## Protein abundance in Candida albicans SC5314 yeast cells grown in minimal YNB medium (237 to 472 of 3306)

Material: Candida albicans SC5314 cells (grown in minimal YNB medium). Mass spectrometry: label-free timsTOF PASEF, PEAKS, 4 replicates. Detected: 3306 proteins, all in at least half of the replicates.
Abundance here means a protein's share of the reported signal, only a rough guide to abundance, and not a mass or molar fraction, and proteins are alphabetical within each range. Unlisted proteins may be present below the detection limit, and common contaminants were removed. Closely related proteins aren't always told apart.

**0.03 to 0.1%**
AAT1 (Aspartate transaminase)
ABP1 (Abp1p)
ACO2 (Aconitate hydratase, mitochondrial)
ACP12 (Acyl carrier protein)
ACS1 (Acetyl-coenzyme A synthetase)
ADE1 (Phosphoribosylaminoimidazole-succinocarboxamide synthase)
ADE12 (Adenylosuccinate synthetase)
ADE13 (Adenylosuccinate lyase)
ADE5:7 (Bifunctional aminoimidazole ribotide synthase/glycinamide ribotide synthase)
ADE6 (phosphoribosylformylglycinamidine synthase)
ADH5 (Adh5p)
AGM1 (Phosphoacetylglucosamine mutase)
AMS1 (Alpha-mannosidase)
ARA1 (D-arabinose 1-dehydrogenase (NAD(P)(+)))
ARC1 (Arc1p)
ARG1 (argininosuccinate synthase)
ARO2 (Chorismate synthase)
ARO7 (Chorismate mutase)
ARO8 (Bifunctional 2-aminoadipate transaminase/aromatic-amino-acid:2-oxoglutarate transaminase)
ASR2 (Asr2p)
ATP4 (ATP synthase subunit 4)
ATP5 (ATP synthase subunit 5, mitochondrial)
BAT22 (Branched-chain-amino-acid aminotransferase)
BCY1 (cAMP-dependent protein kinase regulatory subunit)
BFR1 (Bfr1p)
CAALFM_C114090WA (10 kDa heat shock protein, mitochondrial)
CAALFM_C405640CA (1-(5-phosphoribosyl)-5-[(5-phosphoribosylamino)methylideneamino] imidazole-4-carboxamide isomerase)
CAF20 (Cap-associated protein CAF20)
CAR1 (Arginase)
CAT2 (Carnitine O-acetyltransferase)
CCP1 (Cytochrome c peroxidase, mitochondrial)
CCT2 (CCT-beta)
CCT3 (T-complex protein 1 subunit gamma)
CDC68 (FACT complex subunit SPT16)
CMD1 (Calmodulin)
COR1 (Cytochrome b-c1 complex reductase subunit, mitochondrial)
COX4 (Cytochrome c oxidase subunit IV)
COX5 (Cytochrome c oxidase subunit Va)
CPR3 (Peptidyl-prolyl cis-trans isomerase)
CYS3 (Cystathionine gamma-lyase)
CYS4 (Cystathionine beta-synthase)
DAK2 (Dihydroxyacetone kinase)
DBP5 (ATP-dependent RNA helicase DBP5)
DDR48 (Stress protein DDR48)
DED1 (ATP-dependent RNA helicase DED1)
DRG1 (GTP-binding protein)
DUG1 (Cys-Gly metallodipeptidase DUG1)
ECM17 (Sulfite reductase (NADPH) subunit beta)
ECM33 (Ecm33p)
ERF1 (Translation termination factor eRF1)
ERG20 (Farnesyl pyrophosphate synthase)
ERP5 (Erp5p)
FAA4 (Long-chain fatty acid-CoA ligase)
FOX2 (Bifunctional hydroxyacyl-CoA dehydrogenase/enoyl-CoA hydratase)
FOX3 (acetyl-CoA C-acyltransferase)
FRS1 (phenylalanine--tRNA ligase)
FRS2 (phenylalanine--tRNA ligase)
FUM12 (fumarate hydratase)
FUN12 (Eukaryotic translation initiation factor 5B)
GBP2 (Single-stranded telomeric DNA-binding/mRNA-binding protein)
GCV2 (Glycine cleavage system P protein)
GDB1 (Glycogen debranching enzyme)
GDH2 (NAD-specific glutamate dehydrogenase)
GDI1 (Rab GDP dissociation inhibitor)
GFA1 (Glutamine--fructose-6-phosphate aminotransferase [isomerizing])
GLC3 (1,4-alpha-glucan-branching enzyme)
GLN1 (Glutamine synthetase)
GLN4 (glutamine--tRNA ligase)
GPD2 (Glycerol-3-phosphate dehydrogenase [NAD(+)] 2)
GSC1 (1,3-beta-glucan synthase)
GSP1 (GTP-binding nuclear protein)
GSY1 (Glycogen [starch] synthase)
GUK1 (guanylate kinase)
GVP36 (Gvp36p)
HAM1 (Inosine triphosphate pyrophosphatase)
HCH1 (Hch1p)
HEM13 (coproporphyrinogen oxidase)
HET1 (Het1p)
HHF1 (Histone H4)
HIS1 (ATP phosphoribosyltransferase)
HIS4 (Histidine biosynthesis trifunctional protein)
HIS7 (Imidazole glycerol phosphate synthase hisHF)
HMO1 (Transcriptional regulator HMO1)
HOM2 (Aspartate-semialdehyde dehydrogenase)
HOM6 (Homoserine dehydrogenase)
HPT1 (Hypoxanthine phosphoribosyltransferase)
HRT2 (Sugar phosphate phosphatase)
HSP21 (Small heat shock protein 21)
HSP78 (Heat shock protein 78, mitochondrial)
HTB1 (Histone H2B.1)
HTS1 (histidine--tRNA ligase)
IDI1 (Isopentenyl-diphosphate delta-isomerase)
IDP1 (Isocitrate dehydrogenase)
IDP2 (Isocitrate dehydrogenase)
ILV3 (dihydroxy-acid dehydratase)
IRR1 (Irr1p)
KGD2 (dihydrolipoyllysine-residue succinyltransferase)
KRE30 (ATP-binding cassette family ATPase)
LAP3 (Cysteine proteinase 1, mitochondrial)
LEU1 (3-isopropylmalate dehydratase)
LHP1 (Lhp1p)
LIA1 (Deoxyhypusine hydroxylase)
LSP1 (Lipid-binding protein)
LYS1 (Saccharopine dehydrogenase [NAD(+), L-lysine-forming])
LYS2 (Alpha-aminoadipate reductase)
LYS22 (homocitrate synthase)
LYS9 (Saccharopine dehydrogenase (NADP+, L-glutamate-forming))
MBF1 (Multiprotein-bridging factor 1)
MES1 (methionine--tRNA ligase)
MET13 (Methylenetetrahydrofolate reductase)
MET3 (Sulfate adenylyltransferase)
MLC1 (Mlc1p)
MLS1 (Malate synthase)
MNT1 (Glycolipid 2-alpha-mannosyltransferase 1)
MP65 (Cell surface mannoprotein MP65)
MRF1 (enoyl-[acyl-carrier-protein] reductase)
MUQ1 (ethanolamine-phosphate cytidylyltransferase)
MVD (Diphosphomevalonate decarboxylase)
NIP1 (Eukaryotic translation initiation factor 3 subunit C)
NOP1 (rRNA 2'-O-methyltransferase fibrillarin)
NOP58 (Nucleolar protein 58)
orf19.10369 (PH domain-containing protein)
orf19.10441 (PH domain-containing protein)
orf19.10447 (Eukaryotic translation initiation factor 2A)
orf19.1082.1 (Cytochrome c oxidase subunit)
orf19.10849 (arginine--tRNA ligase)
orf19.10857 (DNA-directed RNA polymerase subunit beta)
orf19.11280 (Reticulon-like protein)
orf19.12751 (Acyl-coenzyme A thioesterase 9, mitochondrial)
orf19.13072 (RNA-binding protein rnc1)
orf19.13195 (Dipeptidyl peptidase 3)
orf19.13509 (Nuclear localization sequence-binding protein)
orf19.13860 (Probable metalloprotease ARX1)
orf19.13912 (Transcription factor TFIIIC subunit)
orf19.13931 (MFS domain-containing protein)
orf19.1738.1 (Tubulin-specific chaperone A)
orf19.5201.1 (ATP synthase F1 subunit epsilon)
orf19.6160 (Eisosome protein 1)
orf19.6596 (S-formylglutathione hydrolase)
orf19.7269 (Polyamine acetyltransferase)
orf19.7328 (Endonuclease LCL3)
orf19.7502 (Protein vip1)
orf19.7830 (SAP domain-containing protein)
orf19.8149 (tRNA (Cytosine-5-)-methyltransferase)
orf19.9151 (rRNA biogenesis protein RRP5)
orf19.9241 (Coatomer subunit alpha)
orf19.9418 (SBDS domain-containing protein)
orf19.9501 (Glucose-6-phosphate 1-epimerase)
orf19.9584 (GFO_IDH_MocA domain-containing protein)
orf19.9799 (Mitochondrial 54S ribosomal protein MRPL50)
orf19.9809 (Putative phosphoric monoester hydrolase)
OSM1 (Fumarate reductase)
PCK1 (Phosphoenolpyruvate carboxykinase (ATP))
PDX1 (Dihydrolipoamide dehydrogenase-binding protein of pyruvate dehydrogenase complex)
PGA63 (Protein transport protein SEC31)
POL30 (Proliferating cell nuclear antigen)
PRO3 (Pyrroline-5-carboxylate reductase)
PST3 (NAD(P)H quinone oxidoreductase PST3)
QCR2 (Cytochrome b-c1 complex subunit 2, mitochondrial)
RDI1 (Rho GDP-dissociation inhibitor)
RHO1 (GTP-binding protein RHO1)
RLI1 (Fe-S cluster-binding ribosome biosynthesis protein)
RNA1 (GTPase-activating protein)
RNR1 (Ribonucleoside-diphosphate reductase)
RPG1A (Eukaryotic translation initiation factor 3 subunit A)
RPL22B (Large ribosomal subunit protein eL22)
RPL29 (Large ribosomal subunit protein eL29)
RPL30 (Large ribosomal subunit protein eL30)
RPL36 (Large ribosomal subunit protein eL36)
RPL37B (Large ribosomal subunit protein eL37)
RPL44 (Large ribosomal subunit protein eL42)
RPN1 (26S proteasome regulatory subunit RPN1)
RPN8 (Proteasome regulatory particle lid subunit)
RPO21 (DNA-directed RNA polymerase subunit)
RPP2B (Ribosomal protein P2B)
RPS28B (Small ribosomal subunit protein eS28)
SAC6 (Fimbrin)
SAR1 (Small COPII coat GTPase SAR1)
SDH12 (Succinate dehydrogenase [ubiquinone] flavoprotein subunit, mitochondrial)
SEC21 (Coatomer subunit gamma)
SEC24 (Protein transport protein SEC24)
SEC26 (Coatomer subunit beta)
SEC27 (Coatomer subunit beta')
SHM1 (Serine hydroxymethyltransferase)
SIK1 (snoRNP complex protein)
SKP1 (E3 ubiquitin ligase complex SCF subunit)
SMT3 (SUMO family protein)
SNZ1 (pyridoxal 5'-phosphate synthase (glutamine hydrolyzing))
SOD1 (Superoxide dismutase)
SPE3 (Spermidine synthase)
SSZ1 (Ssz1p)
STE23 (Metalloendopeptidase)
SUB2 (ATP-dependent RNA helicase)
SVF1 (Ceramide-binding protein SVF1)
SWI4 (SBF complex DNA-binding subunit)
THI4 (Thiamine thiazole synthase)
TIF3 (Tif3p)
TIF34 (Eukaryotic translation initiation factor 3 subunit I)
TIF45 (Eukaryotic translation initiation factor 4E)
TPS2 (Trehalose-phosphatase)
TRP5 (Tryptophan synthase)
TRR1 (Thioredoxin reductase)
TRX1 (Thioredoxin)
TUB1 (Tubulin alpha chain)
TUB2 (Tubulin beta chain)
TUP1 (Transcriptional repressor TUP1)
TYS1 (Tyrosine--tRNA ligase)
UBI3 (Ubiquitin-ribosomal protein eS31 fusion protein)
URA7 (CTP synthase)
UTP10 (U3 small nucleolar RNA-associated protein 10)
VMA4 (H(+)-transporting V1 sector ATPase subunit E)
VMA5 (V-type proton ATPase subunit C)
XYL2 (L-iditol 2-dehydrogenase)
YDJ1 (Type I HSP40 co-chaperone)
YRB1 (Ran GTPase-binding protein)
ZUO1 (Zuotin)

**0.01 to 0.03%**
ASR3 (Asr3p)
ATP7 (ATP synthase subunit d, mitochondrial)
CLC1 (Clathrin light chain)
CLU1 (Clustered mitochondria protein homolog)
CPR6 (Peptidyl-prolyl cis-trans isomerase D)
DUR1:2 (Bifunctional urea carboxylase/allophanate hydrolase)
FUM11 (fumarate hydratase)
HHO1 (Histone H1)
MDH1 (Malate dehydrogenase, cytoplasmic)
MTS1 (Sphingolipid C9-methyltransferase)
orf19.14101 (Putative phosphomutase)
orf19.8687 (NTF2 domain-containing protein)
orf19.9652 (J-type chaperone)
PDX3 (pyridoxal 5'-phosphate synthase)
POX1-3 (Acyl-coenzyme A oxidase)
PRE6 (Proteasome core particle subunit alpha 4)
RHR2 (Glycerol-1-phosphatase)
SBA1 (Hsp90 cochaperone)
SEC13 (Protein transport protein SEC13)
YWP1 (Yeast-form wall Protein 1)